NCBP2 (Nuclear cap-binding protein subunit 2) in Homo sapiens (entries 1 to 200 of 602)

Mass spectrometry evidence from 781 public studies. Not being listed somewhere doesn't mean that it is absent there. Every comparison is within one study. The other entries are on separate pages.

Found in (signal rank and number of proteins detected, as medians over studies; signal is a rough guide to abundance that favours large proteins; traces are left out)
* telencephalic organoids; no. 410 of 5900 (1 study)
* neurons; no. 560 of 5800 (1 study)
* double-positive cells; no. 610 of 5800 (1 study)
* SK-MEL-2 cells; no. 1000 of 6600 (1 study)
* T-ALL cells; no. 910 of 4800 (2 studies, 820 to 990)
* LUHMES cells; no. 920 of 4700 (2 studies, 760 to 1100)
* neural stem cells; no. 1300 of 8400 (2 studies, 1100 to 1400)
* Merkel cell carcinoma xenograft tumor (Homo sapiens with Mus musculus); no. 1500 of 11000 (1 study)
* CD4+ T cells; no. 1300 of 7700 (3 studies, 1000 to 3300)
* pancreatic neuroendocrine neoplasm; no. 1300 of 7000 (1 study)
* BE(2)-C cells; no. 1100 of 5400 (2 studies, 860 to 1400)
* LS174T cells; no. 1200 of 6000 (1 study)
* SCC-25 cells; no. 910 of 3300 (1 study)
* BT-549 cells; no. 1200 of 5900 (4 studies, 1000 to 3000)
* acute myeloid leukemia cells; no. 1100 of 4300 (1 study)
* HBLAK cells; no. 830 of 2400 (1 study)
* NB1 cells; no. 1600 of 8300 (2 studies, 1300 to 1800)
* Mast97 cells; no. 1600 of 8700 (1 study)
* HSC-6 cells; no. 980 of 3200 (1 study)
* MAST109 cells; no. 1600 of 8700 (1 study)
* colon organoids; no. 1500 of 7500 (1 study)
* prostate cancer cells; no. 1600 of 8400 (2 studies, 1300 to 1900)
* neural progenitor cells; no. 1300 of 5700 (5 studies, 360 to 2400)
* OPM-2 cells; no. 1600 of 8100 (1 study)
* NIH:OVCAR-3 cells; no. 1300 of 4900 (1 study)
* HT-29 cells; no. 1700 of 8300 (4 studies, 1500 to 2200)
* chronic lymphocytic leukemia cells; no. 1200 of 4000 (2 studies, 1100 to 1200)
* mobilized peripheral blood CD34+ cells; no. 1700 of 8300 (1 study)
* BEAS-2B cells; no. 1300 of 5100 (2 studies, 1200 to 1500)
* leukemic stem/progenitor cells; no. 1700 of 7800 (1 study)
* LPS141 cells; no. 1500 of 6600 (1 study)
* iPSC-derived cardioids; no. 1300 of 4600 (1 study)
* KCNR cells; no. 1800 of 8700 (1 study)
* ES-2 cells; no. 1300 of 4800 (1 study)
* H460 cells; no. 1600 of 6500 (1 study)
* SW480 cells; no. 1600 of 6900 (7 studies, 1000 to 2600)
* HCT-15 cells; no. 1500 of 5900 (2 studies, 1100 to 1900)
* trophectoderm-like cells; no. 1800 of 8600 (1 study)
* SH-SY5Y cells; no. 1700 of 7300 (14 studies, middle half 1300 to 2000)
* HMy2.C1R cells; no. 1700 of 7700 (1 study)
* LP-1 cells; no. 1800 of 8100 (1 study)
* induced neurons; no. 1600 of 6700 (4 studies, 890 to 2900)
* frontal lobe; no. 1100 of 3000 (1 study)
* H1299 cells; no. 1700 of 7300 (3 studies, 1400 to 3300)
* HFFF-TERT fibroblasts (Homo sapiens with human cytomegalovirus); no. 1700 of 7300 (1 study)
* A431 cells; no. 1600 of 6200 (2 studies, 1400 to 1800)
* SNU-387 cells; no. 1600 of 6300 (2 studies, 1400 to 1800)
* VL-17A cells; no. 1600 of 6100 (1 study)
* lymphoma cell lines; no. 1900 of 9100 (1 study)
* melanoma cells; no. 1600 of 6100 (2 studies, 1200 to 2000)
* CD4+CCR6+ T cells; no. 1400 of 5000 (1 study)
* iPSC-derived midbrain progenitor cells; no. 1700 of 6700 (1 study)
* KM12SM cells; no. 1700 of 6700 (1 study)
* SW620 cells; no. 1700 of 6800 (3 studies, 1700 to 2100)
* KM12 cells; no. 1600 of 5500 (2 studies, 1400 to 1700)
* U1 cells (Homo sapiens with Human immunodeficiency virus 1); no. 1700 of 6400 (1 study)
* colorectal cancer organoids; no. 1700 of 6200 (1 study)
* JHOC-5 cells; no. 1800 of 6900 (2 studies)
* RD cells; no. 1900 of 7700 (2 studies, 1700 to 2100)
* granulosa cells; no. 1700 of 5700 (1 study)
* medulloblastoma tumor; no. 2000 of 8300 (1 study)
* HSMM-C3 cells; no. 1400 of 4100 (1 study)
* IGROV1 cells; no. 1600 of 5200 (1 study)
* N/TERT-1 keratinocytes; no. 1800 of 6900 (1 study)
* DLD-1 cells; no. 1800 of 6600 (5 studies, 1000 to 2100)
* CHME3 cells; no. 1400 of 3800 (1 study)
* RH36 cells; no. 1500 of 4300 (1 study)
* SEM cells; no. 2000 of 8100 (1 study)
* HMC3 cells; no. 2000 of 8100 (2 studies, 1300 to 2700)
* LX-2 cells; no. 1900 of 7300 (2 studies, 1700 to 2200)
* VM-Cub-1 cells; no. 1100 of 2400 (1 study)
* KMS-34 cells; no. 1600 of 4700 (1 study)
* SK-N-BE(2)-C cells; no. 1600 of 4700 (1 study)
* T2 cells; no. 1600 of 4700 (1 study)
* medulloblastoma; no. 2000 of 7700 (2 studies, 1900 to 2100)
* NCI-H2030 cells; no. 1800 of 6200 (1 study)
* iPSC-derived dopaminergic neurons; no. 2200 of 8800 (1 study)
* neuroblastoma cells; no. 1400 of 3800 (1 study)
* NT2-D1 cells; no. 1600 of 4800 (1 study)
* transplanted colon organoids; no. 1600 of 4700 (1 study)
* T cells; no. 1500 of 4000 (5 studies, 800 to 2200)
* 293T cells (Homo sapiens with Severe acute respiratory syndrome coronavirus 2); no. 2000 of 7600 (1 study)
* PSN1 cells; no. 2200 of 8900 (1 study)
* HEL cells; no. 1800 of 5500 (1 study)
* QBI-293 cells; no. 2000 of 7000 (1 study)
* HLE-B3 cells; no. 1600 of 4600 (1 study)
* DAOY cells; no. 1800 of 5900 (2 studies, 1700 to 2000)
* Huh7 cells; no. 2100 of 7400 (9 studies, middle half 2000 to 3100)
* OVSAHO cells; no. 1700 of 5000 (1 study)
* H441 cells; no. 2100 of 7700 (2 studies, 1500 to 2700)
* KM12C cells; no. 2000 of 6800 (1 study)
* differentiated neural progenitor cells; no. 1900 of 5900 (1 study)
* B-ALL cells; no. 1000 of 1800 (1 study)
* breast tumor; no. 1700 of 4600 (5 studies, 1200 to 2800)
* 293T cells; no. 2100 of 7600 (1 study)
* NLF cells; no. 1500 of 3600 (1 study)
* brain endothelial cells; no. 2300 of 8500 (1 study)
* astrocytes (Homo sapiens with Human immunodeficiency virus 1 with Severe acute respiratory syndrome coronavirus 2); no. 1800 of 5600 (1 study)
* MD55A3 cells; no. 2200 of 7700 (1 study)
* induced pluripotent stem cells; no. 2100 of 7300 (17 studies, middle half 1700 to 2400)
* HEK293 cells; no. 2000 of 6400 (39 studies, middle half 1600 to 2600)
* fibroblasts (Homo sapiens with Human betaherpesvirus 5); no. 2100 of 6900 (1 study)
* glioblastoma primary cells; no. 1400 of 3200 (1 study)
* DKFZ-BT66 cells; no. 1900 of 5700 (1 study)
* pancreatic islets; no. 2100 of 6900 (1 study)
* Calu-3 cells; no. 2200 of 7400 (2 studies, 1800 to 2500)
* colorectal adenoma; no. 1800 of 5200 (2 studies, 1500 to 2100)
* A375R cells; no. 1900 of 5600 (1 study)
* MCF-7 cells; no. 1900 of 5400 (25 studies, middle half 1600 to 2600)
* A2780 cells; no. 2200 of 7300 (3 studies, 1600 to 2300)
* AC16 cells; no. 2000 of 6500 (2 studies, 1800 to 2200)
* H9 embryonic stem cells; no. 1700 of 4600 (1 study)
* HepG2 cells; no. 2100 of 6400 (18 studies, middle half 1800 to 2600)
* aortic endothelial cells; no. 2400 of 8600 (1 study)
* SK-N-SH cells (Homo sapiens with West Nile virus); no. 1500 of 3200 (1 study)
* NCI-H23 cells; no. 2000 of 6100 (2 studies, 1700 to 2300)
* HPNE cells; no. 1800 of 4900 (1 study)
* SK-N-SH cells (Homo sapiens with Japanese encephalitis virus); no. 1500 of 3200 (1 study)
* Jurkat cells; no. 2100 of 6500 (13 studies, middle half 1700 to 2800)
* K562 cells; no. 2100 of 6200 (20 studies, middle half 1700 to 2300)
* LNCaP cells; no. 2100 of 6300 (5 studies, 1400 to 3400)
* iPSC-derived midbrain dopaminergic neurons; no. 2200 of 6800 (2 studies, 980 to 3400)
* 143B cells; no. 1800 of 4500 (1 study)
* EGI-1 cells; no. 2000 of 5800 (1 study)
* MIA PaCa-2 cells; no. 2100 of 6100 (9 studies, middle half 1400 to 2300)
* NCI-H292 cells; no. 2000 of 6000 (1 study)
* HPAF-II cells; no. 1600 of 3400 (2 studies, 1200 to 1900)
* HAP1 cells; no. 2200 of 7100 (11 studies, middle half 1800 to 2700)
* KURAMOCHI cells; no. 1900 of 5100 (1 study)
* EBC-1 cells; no. 1900 of 5000 (2 studies, 1800 to 1900)
* SK-OV-3 cells; no. 1900 of 4800 (3 studies, 1500 to 2100)
* cortical plate; no. 1400 of 2600 (1 study)
* Huh7 cells (Homo sapiens with Severe acute respiratory syndrome coronavirus 2); no. 2300 of 7600 (1 study)
* embryonic stem cells; no. 2300 of 7100 (6 studies, 1900 to 3300)
* MCF10A cells; no. 2200 of 6800 (6 studies, 1800 to 3400)
* SK-N-SH cells; no. 1600 of 3300 (1 study)
* pluripotent stem cells; no. 2000 of 5600 (1 study)
* hematopoietic stem cells; no. 1600 of 3500 (1 study)
* U251 cells; no. 2200 of 6500 (2 studies, 870 to 3500)
* Caco-2 cells; no. 2100 of 5900 (2 studies, 1800 to 2400)
* fibroblasts; no. 2300 of 7000 (4 studies, 1600 to 3000)
* DKFZ-BT40 cells; no. 2100 of 5600 (1 study)
* imBMEP-A cells; no. 1600 of 3500 (1 study)
* liver metastasis; no. 2300 of 7000 (1 study)
* SK-N-SH cells (Homo sapiens with Severe acute respiratory syndrome coronavirus 2); no. 1900 of 4600 (1 study)
* Ramos cells; no. 2000 of 5500 (4 studies, 1800 to 2200)
* kidney endothelial cells; no. 2500 of 8500 (1 study)
* renal proximal tubular epithelial cells; no. 2400 of 7500 (1 study)
* dermal fibroblasts; no. 2200 of 6400 (3 studies, 1900 to 3200)
* SK-BR-3 cells; no. 2100 of 5600 (3 studies, 1700 to 2400)
* stem cell-derived cerebral organoids; no. 2100 of 5600 (1 study)
* MOLM-13 cells; no. 2400 of 7600 (2 studies, 1700 to 3200)
* KM12L4a cells; no. 2100 of 5600 (1 study)
* T-REx-293 cells; no. 2400 of 7100 (2 studies, 1500 to 3200)
* breast cell lines; no. 1400 of 2300 (1 study)
* MM.1S cells; no. 2100 of 5600 (8 studies, middle half 1600 to 2800)
* THP-1 cells; no. 2100 of 5500 (12 studies, middle half 1900 to 2500)
* renal proximal tubular epithelial cells (Homo sapiens with BK polyomavirus); no. 2400 of 7500 (1 study)
* RKO cells; no. 2200 of 5900 (7 studies, 490 to 3000)
* skin tumor; no. 2300 of 6500 (1 study)
* astrocytes (Homo sapiens with Severe acute respiratory syndrome coronavirus 2); no. 2100 of 5600 (1 study)
* HFF-1 cells; no. 2400 of 7200 (2 studies, 1200 to 3600)
* RPTEC/TERT1 cells; no. 1800 of 4000 (1 study)
* OECM-1 cells; no. 2300 of 6700 (1 study)
* jejunal enteroids; no. 2300 of 6700 (1 study)
* Capan-2 cells; no. 2000 of 4900 (1 study)
* rectal cancer; no. 1800 of 4000 (1 study)
* MV4-11 cells; no. 2300 of 6700 (5 studies, 1400 to 3100)
* dermal microvascular endothelial cells; no. 2300 of 6700 (2 studies, 1700 to 2900)
* AML blasts; no. 2200 of 5800 (2 studies, 1200 to 3200)
* iPSC-derived neurons; no. 2400 of 6900 (5 studies, 1700 to 2600)
* lung endothelial cells; no. 2700 of 8500 (1 study)
* ventricular zone; no. 1500 of 2600 (1 study)
* CD4+ CAR-T cells; no. 2100 of 5100 (1 study)
* astrocytes; no. 1800 of 4000 (3 studies, 1500 to 2300)
* OVCAR-3 cells; no. 2500 of 7300 (3 studies, 1400 to 3900)
* HaCaT cells; no. 2500 of 7500 (4 studies, 2200 to 3900)
* intermediate monocytes; no. 1900 of 4100 (1 study)
* urothelial cells (Homo sapiens with BK polyomavirus); no. 2500 of 7500 (1 study)
* Calu-3 cells (Homo sapiens with Severe acute respiratory syndrome coronavirus 2); no. 2500 of 7400 (3 studies, 1800 to 2700)
* A549 cells (Homo sapiens with Influenza A virus); no. 2700 of 8600 (3 studies, 1500 to 2900)
* T47D cells; no. 2200 of 5600 (5 studies, 1100 to 2700)
* colorectal tumor; no. 2600 of 8000 (2 studies, 2000 to 3200)
* kidney organoids; no. 1800 of 3800 (2 studies, 1700 to 1900)
* SW1463 cells; no. 2700 of 8600 (1 study)
* endothelial colony forming cells; no. 2700 of 8300 (1 study)
* NBL-S cells; no. 1800 of 3900 (1 study)
* monocyte-derived macrophages; no. 2200 of 5800 (3 studies, 1300 to 3900)
* CuFi-5 cells; no. 1800 of 3700 (1 study)
* ovarian tumor; no. 2700 of 8100 (2 studies, 2600 to 2700)
* MelJuSo cells; no. 2400 of 6700 (1 study)
* urothelial cells; no. 2600 of 7500 (1 study)
* monocytes; no. 1900 of 3900 (1 study)
* patient-derived glioblastoma cells; no. 1900 of 4100 (1 study)
* skin; no. 2200 of 5200 (1 study)
* iPS cells; no. 2500 of 7100 (2 studies, 2400 to 2600)
* MOLT-4 cells; no. 2200 of 5600 (2 studies, 1100 to 3300)
* HK-2 cells (Homo sapiens with Severe acute respiratory syndrome coronavirus 2); no. 2000 of 4300 (1 study)
* WM-266-4 cells; no. 1500 of 2500 (1 study)
* Flp-In 293 cells; no. 2600 of 7700 (1 study)